# LIMCH1 – LIM and calponin homology domains 1 in Chlorocebus sabaeus

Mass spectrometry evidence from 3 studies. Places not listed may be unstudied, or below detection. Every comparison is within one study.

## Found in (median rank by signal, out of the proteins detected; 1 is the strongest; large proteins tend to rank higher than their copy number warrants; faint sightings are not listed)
Vero E6 cells (Chlorocebus sabaeus with Severe acute respiratory syndrome coronavirus 2): rank 1700 of 5200 (2 studies, 770 to 2700)
Vero E6 cells: rank 1700 of 5100 (2 studies, 560 to 2900)
COS-7 cells: rank 4900 of 7900 (1 study)